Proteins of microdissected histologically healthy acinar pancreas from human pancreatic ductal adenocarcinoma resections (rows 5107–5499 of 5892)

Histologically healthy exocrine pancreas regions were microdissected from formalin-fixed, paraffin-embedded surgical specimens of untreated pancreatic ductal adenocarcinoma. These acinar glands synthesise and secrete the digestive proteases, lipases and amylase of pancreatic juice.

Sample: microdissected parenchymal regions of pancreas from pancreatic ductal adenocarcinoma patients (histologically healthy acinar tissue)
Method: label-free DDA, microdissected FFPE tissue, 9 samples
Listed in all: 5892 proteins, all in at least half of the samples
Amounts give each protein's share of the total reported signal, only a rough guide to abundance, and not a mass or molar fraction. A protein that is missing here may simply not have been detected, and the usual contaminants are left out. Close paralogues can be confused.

rank	symbol	amount (ppm)	detected in
5107	EIF4E2	1.9	9/9
5108	AUP1	1.9	7/9
5109	GATA6	1.9	6/9
5110	SEPTIN6	1.9	9/9
5111	POLR2G	1.9	9/9
5112	MAN2A2	1.9	8/9
5113	SEPTIN1	1.9	8/9
5114	GAL3ST4	1.9	9/9
5115	HPS6	1.9	8/9
5116	HMG20A	1.9	7/9
5117	GPC6	1.9	9/9
5118	SMARCC1	1.9	9/9
5119	PROM1	1.9	9/9
5120	WNT4	1.9	8/9
5121	TUBGCP2	1.9	9/9
5122	CMTM4	1.9	6/9
5123	DCAF5	1.9	7/9
5124	MEF2D	1.9	8/9
5125	PHACTR4	1.9	8/9
5126	TSSC4	1.9	8/9
5127	GFER	1.9	8/9
5128	RUNX1	1.9	8/9
5129	IGFALS	1.9	9/9
5130	POTEI	1.9	6/9
5131	GGPS1	1.9	8/9
5132	MKI67	1.9	7/9
5133	NTMT1	1.9	7/9
5134	IL18	1.9	8/9
5135	GDPGP1	1.9	9/9
5136	UTP20	1.8	9/9
5137	CRYZL1	1.8	9/9
5138	MAN1B1	1.8	8/9
5139	TJAP1	1.8	9/9
5140	BCLAF3	1.8	7/9
5141	CST1	1.8	7/9
5142	DUS3L	1.8	9/9
5143	IGHV5-51	1.8	8/9
5144	DOCK8	1.8	8/9
5145	DDX49	1.8	9/9
5146	GOLGA1	1.8	7/9
5147	TIMM21	1.8	9/9
5148	TRAF2	1.8	8/9
5149	UTP15	1.8	7/9
5150	KIF1B	1.8	8/9
5151	PPP1R11	1.8	9/9
5152	OSBPL5	1.8	9/9
5153	PHIP	1.8	9/9
5154	CWF19L1	1.8	9/9
5155	PSMG1	1.8	9/9
5156	GK	1.8	9/9
5157	MBD2	1.8	9/9
5158	NEB	1.8	7/9
5159	BLOC1S4	1.8	6/9
5160	TXNDC9	1.8	9/9
5161	PPP2R5C	1.8	9/9
5162	BLOC1S5	1.8	7/9
5163	RABEP1	1.8	9/9
5164	ITGA11	1.8	9/9
5165	ISY1	1.8	9/9
5166	BCAP29	1.8	9/9
5167	NMD3	1.8	8/9
5168	TMEM160	1.8	9/9
5169	BPI	1.8	9/9
5170	MMTAG2	1.8	9/9
5171	C1QTNF5	1.8	8/9
5172	AP4S1	1.7	9/9
5173	NELFCD	1.7	9/9
5174	CD46	1.7	9/9
5175	CASP8	1.7	9/9
5176	IGFBP5	1.7	9/9
5177	TMPRSS4	1.7	9/9
5178	USP9Y	1.7	9/9
5179	HSP90AA2P	1.7	8/9
5180	GATC	1.7	8/9
5181	CXorf38	1.7	8/9
5182	SHROOM2	1.7	9/9
5183	MT-CO1	1.7	6/9
5184	RASAL3	1.7	7/9
5185	SERPINE1	1.7	6/9
5186	CLASP2	1.7	6/9
5187	ADAM9	1.7	9/9
5188	LTBP3	1.7	9/9
5189	ATG5	1.7	7/9
5190	KALRN	1.7	8/9
5191	CISD3	1.7	9/9
5192	FNTB	1.7	7/9
5193	ABI3	1.7	9/9
5194	DDHD2	1.7	7/9
5195	LRRC57	1.7	9/9
5196	LPAR1	1.7	9/9
5197	TAOK1	1.7	8/9
5198	LPGAT1	1.7	9/9
5199	ISG20	1.7	9/9
5200	DNAAF10	1.7	8/9
5201	PIK3C3	1.7	8/9
5202	LRWD1	1.7	9/9
5203	HBE1	1.7	8/9
5204	SIRPB1	1.7	8/9
5205	WNT2B	1.7	8/9
5206	VPS37A	1.7	5/9
5207	APOC2	1.7	9/9
5208	APOBEC3F	1.7	8/9
5209	DGKZ	1.7	8/9
5210	DPYSL4	1.7	9/9
5211	COPZ2	1.7	9/9
5212	TTC19	1.7	7/9
5213	TSPAN8	1.6	9/9
5214	RANBP6	1.6	6/9
5215	FAM234A	1.6	7/9
5216	TERF2IP	1.6	8/9
5217	SPNS1	1.6	8/9
5218	SFSWAP	1.6	9/9
5219	AQP8	1.6	8/9
5220	DDB2	1.6	7/9
5221	NME7	1.6	8/9
5222	IPO11	1.6	5/9
5223	MAGI1	1.6	8/9
5224	AFTPH	1.6	8/9
5225	PPP2R2D	1.6	5/9
5226	ALG14	1.6	5/9
5227	ZBTB20	1.6	7/9
5228	RCC1L	1.6	9/9
5229	NEFM	1.6	9/9
5230	NOC4L	1.6	9/9
5231	SEC16B	1.6	8/9
5232	ELMO1	1.6	7/9
5233	LSM14B	1.6	9/9
5234	CLSTN1	1.6	9/9
5235	RPL26L1	1.6	7/9
5236	CCDC134	1.6	7/9
5237	NF2	1.6	9/9
5238	CLIC3	1.6	9/9
5239	RSF1	1.6	9/9
5240	SRPK2	1.6	8/9
5241	STBD1	1.6	8/9
5242	RPS6KB1	1.6	9/9
5243	LYRM4	1.6	8/9
5244	CD93	1.6	8/9
5245	RALBP1	1.6	9/9
5246	GEMIN4	1.6	7/9
5247	TECPR1	1.6	7/9
5248	SHFL	1.6	5/9
5249	S100A3	1.6	6/9
5250	GNPDA2	1.6	7/9
5251	ERG28	1.6	7/9
5252	MTMR2	1.6	7/9
5253	NOC3L	1.6	8/9
5254	EIF4E3	1.6	8/9
5255	AKAP7	1.5	7/9
5256	ESRP2	1.5	6/9
5257	SMAD5	1.5	9/9
5258	TNNC2	1.5	7/9
5259	TBC1D13	1.5	9/9
5260	CCPG1	1.5	8/9
5261	RUNDC1	1.5	9/9
5262	NCOR1	1.5	8/9
5263	PRKAR1B	1.5	8/9
5264	FDFT1	1.5	9/9
5265	PHLDA3	1.5	8/9
5266	RB1	1.5	7/9
5267	PIP4P1	1.5	8/9
5268	FILIP1L	1.5	8/9
5269	RING1	1.5	7/9
5270	ELP2	1.5	6/9
5271	KRR1	1.5	9/9
5272	SULT1E1	1.5	9/9
5273	THOC1	1.5	7/9
5274	KRI1	1.5	7/9
5275	HSDL1	1.5	8/9
5276	PXMP2	1.5	7/9
5277	TTYH3	1.5	9/9
5278	AKR1C4	1.5	8/9
5279	HELZ2	1.5	7/9
5280	AGPAT4	1.5	7/9
5281	PPWD1	1.5	9/9
5282	RBM15B	1.5	8/9
5283	PPP1R3D	1.5	9/9
5284	RAB3B	1.5	9/9
5285	DPYS	1.5	8/9
5286	THEMIS2	1.5	8/9
5287	ATP9B	1.5	7/9
5288	RNF31	1.5	8/9
5289	SPP2	1.5	9/9
5290	RHBDF1	1.5	9/9
5291	NCOR2	1.5	9/9
5292	PRUNE1	1.5	9/9
5293	URI1	1.5	6/9
5294	SERPINA10	1.5	6/9
5295	IGKV1D-33	1.5	9/9
5296	CAPN9	1.5	7/9
5297	COL17A1	1.5	8/9
5298	BAG5	1.5	9/9
5299	RTN2	1.5	6/9
5300	CERS6	1.5	9/9
5301	NTAN1	1.5	9/9
5302	ZNF787	1.5	5/9
5303	TMEM131	1.5	8/9
5304	CPNE7	1.4	6/9
5305	COA7	1.4	9/9
5306	TFF3	1.4	8/9
5307	RNASEL	1.4	9/9
5308	CAMK2G	1.4	7/9
5309	NCALD	1.4	9/9
5310	ARMH3	1.4	7/9
5311	SPTA1	1.4	9/9
5312	CLCN3	1.4	6/9
5313	SFXN4	1.4	6/9
5314	SEMA3B	1.4	9/9
5315	ZDHHC13	1.4	9/9
5316	RMND1	1.4	9/9
5317	ENTPD5	1.4	7/9
5318	GOLGA8N	1.4	6/9
5319	DDX20	1.4	8/9
5320	PAK1IP1	1.4	6/9
5321	IKBKG	1.4	9/9
5322	CIAO2B	1.4	7/9
5323	WAPL	1.4	9/9
5324	PHF14	1.4	9/9
5325	ARL6IP1	1.4	8/9
5326	IGFBP3	1.4	7/9
5327	CDK7	1.4	9/9
5328	TRMT6	1.4	9/9
5329	FITM2	1.4	7/9
5330	KIAA0319L	1.4	9/9
5331	CHORDC1	1.4	8/9
5332	LAMB4	1.4	8/9
5333	SFT2D3	1.4	8/9
5334	SGCB	1.4	8/9
5335	POLR2D	1.4	8/9
5336	USP4	1.4	8/9
5337	SLC25A40	1.4	9/9
5338	NT5DC3	1.4	9/9
5339	SMARCD3	1.4	6/9
5340	MACC1	1.4	9/9
5341	PARS2	1.4	7/9
5342	UQCC1	1.4	8/9
5343	POLR1A	1.4	8/9
5344	TRIP13	1.4	9/9
5345	RFX1	1.4	9/9
5346	CTSV	1.4	8/9
5347	POLR3E	1.4	9/9
5348	DAGLB	1.4	8/9
5349	GPC4	1.4	8/9
5350	RICTOR	1.4	9/9
5351	RRM2	1.4	8/9
5352	UHRF1	1.3	9/9
5353	ELF1	1.3	7/9
5354	GID8	1.3	9/9
5355	HEPH	1.3	8/9
5356	RXRB	1.3	8/9
5357	CTIF	1.3	8/9
5358	APOBR	1.3	7/9
5359	CLTCL1	1.3	6/9
5360	MTG1	1.3	6/9
5361	HEATR3	1.3	8/9
5362	KCMF1	1.3	9/9
5363	RCSD1	1.3	9/9
5364	MVB12A	1.3	8/9
5365	ADGRG1	1.3	9/9
5366	PLIN1	1.3	6/9
5367	DPH1	1.3	9/9
5368	WDR33	1.3	9/9
5369	ERBB3	1.3	9/9
5370	SGCE	1.3	8/9
5371	ARHGEF10	1.3	9/9
5372	SNCG	1.3	8/9
5373	RPS19BP1	1.3	6/9
5374	ARHGAP26	1.3	9/9
5375	EBP	1.3	9/9
5376	SEMA4B	1.3	8/9
5377	MVK	1.3	8/9
5378	ATP11B	1.3	7/9
5379	MTHFR	1.3	7/9
5380	RAD1	1.3	7/9
5381	CNOT10	1.3	9/9
5382	PPP2R5B	1.3	8/9
5383	PTPRS	1.3	9/9
5384	ALKBH5	1.3	6/9
5385	ZMYND8	1.3	9/9
5386	SLC30A6	1.3	6/9
5387	BUD23	1.3	9/9
5388	MON1B	1.3	9/9
5389	PPIP5K1	1.3	7/9
5390	ABCC4	1.3	8/9
5391	PPM1K	1.3	7/9
5392	MCAT	1.3	7/9
5393	ASCC1	1.3	5/9
5394	SERPINB13	1.3	9/9
5395	ITM2B	1.3	9/9
5396	CAMK1	1.3	8/9
5397	PARP10	1.3	7/9
5398	MYL11	1.3	7/9
5399	NCDN	1.2	9/9
5400	CNOT11	1.2	8/9
5401	MOB4	1.2	9/9
5402	OAF	1.2	9/9
5403	LAIR1	1.2	8/9
5404	SDC4	1.2	7/9
5405	FBXO7	1.2	8/9
5406	RCOR1	1.2	9/9
5407	TMC5	1.2	9/9
5408	GALNT11	1.2	7/9
5409	C4orf33	1.2	6/9
5410	CHKB	1.2	8/9
5411	TOMM40L	1.2	8/9
5412	NUDCD3	1.2	7/9
5413	PLCD3	1.2	8/9
5414	TUT7	1.2	8/9
5415	TRAPPC8	1.2	8/9
5416	NGDN	1.2	6/9
5417	WNT5A	1.2	9/9
5418	RBM42	1.2	8/9
5419	CALML4	1.2	7/9
5420	AGMAT	1.2	7/9
5421	NFATC2IP	1.2	5/9
5422	PHAX	1.2	9/9
5423	DOCK11	1.2	6/9
5424	NEMP1	1.2	8/9
5425	REPIN1	1.2	9/9
5426	DHFR	1.2	6/9
5427	FBXO21	1.2	8/9
5428	CDCP1	1.2	9/9
5429	IFRD2	1.2	7/9
5430	KIAA1671	1.2	9/9
5431	TPK1	1.2	7/9
5432	ENOSF1	1.2	7/9
5433	INTS14	1.2	7/9
5434	BECN1	1.2	6/9
5435	SENP8	1.2	9/9
5436	SMPD3	1.2	8/9
5437	PHETA1	1.2	9/9
5438	NPL	1.2	8/9
5439	CYP4F11	1.2	8/9
5440	WIPI2	1.2	8/9
5441	C2orf72	1.1	8/9
5442	APOL3	1.1	6/9
5443	VTI1A	1.1	6/9
5444	S100B	1.1	9/9
5445	MBOAT1	1.1	9/9
5446	ANAPC1	1.1	8/9
5447	COX14	1.1	5/9
5448	CHST4	1.1	8/9
5449	CHMP1B	1.1	9/9
5450	FAM177A1	1.1	9/9
5451	RNASE4	1.1	9/9
5452	NIP7	1.1	8/9
5453	SYNRG	1.1	5/9
5454	RASA2	1.1	8/9
5455	LFNG	1.1	8/9
5456	NTHL1	1.1	8/9
5457	CYHR1	1.1	7/9
5458	CAPN15	1.1	7/9
5459	TLCD4	1.1	8/9
5460	MEGF6	1.1	7/9
5461	KDELR3	1.1	8/9
5462	SLC35C2	1.1	7/9
5463	JAK1	1.1	9/9
5464	RIPK3	1.1	9/9
5465	IGSF8	1.1	8/9
5466	TERF2	1.1	7/9
5467	AKAP8	1.1	9/9
5468	NT5DC2	1.1	9/9
5469	TMEM68	1.1	6/9
5470	MDK	1.1	7/9
5471	MYL6B	1.1	9/9
5472	HPGDS	1.1	7/9
5473	PTPRE	1.1	7/9
5474	ASPA	1.1	9/9
5475	HYPK	1.1	7/9
5476	PROM2	1.1	7/9
5477	XIAP	1.1	7/9
5478	ARHGEF6	1.1	7/9
5479	ARHGEF11	1.1	7/9
5480	PALD1	1.1	7/9
5481	GSKIP	1	8/9
5482	DNTTIP2	1	8/9
5483	CRISP3	1	8/9
5484	ADAMTS16	1	7/9
5485	MELTF	1	7/9
5486	GSTT2B	1	9/9
5487	STX3	1	9/9
5488	L1CAM	1	7/9
5489	ARRB2	1	7/9
5490	RHOB	1	5/9
5491	XPO6	1	6/9
5492	CDK16	1	7/9
5493	HSP90AB4P	1	5/9
5494	MDN1	1	9/9
5495	GBP7	1	5/9
5496	SLC35A2	1	7/9
5497	CCNYL1	1	9/9
5498	MYH7	1	9/9
5499	FCHSD1	1	8/9